Title: Uncharacterized protein (TCDM_09240) in Trypanosoma cruzi

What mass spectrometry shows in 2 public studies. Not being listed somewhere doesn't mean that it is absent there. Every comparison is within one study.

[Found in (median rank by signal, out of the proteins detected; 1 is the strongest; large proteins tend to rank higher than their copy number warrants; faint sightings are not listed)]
  cultured cells | rank 1700 of 3500 (2 studies, 1600 to 1800)

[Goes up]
  metacyclic trypomastigotes vs epimastigotes — Trypanosoma cruzi Sylvio X10 metacyclic trypomastigotes purified from culture vs Trypanosoma cruzi Sylvio X10 epimastigotes from axenic culture — 2.5-fold (n=4)
  cell-derived trypomastigotes vs epimastigotes — Trypanosoma cruzi Sylvio X10 cell culture-derived trypomastigotes from infected H9-C2 cardiomyocyte cultures vs Trypanosoma cruzi Sylvio X10 epimastigotes from axenic culture — 1.7-fold (n=4)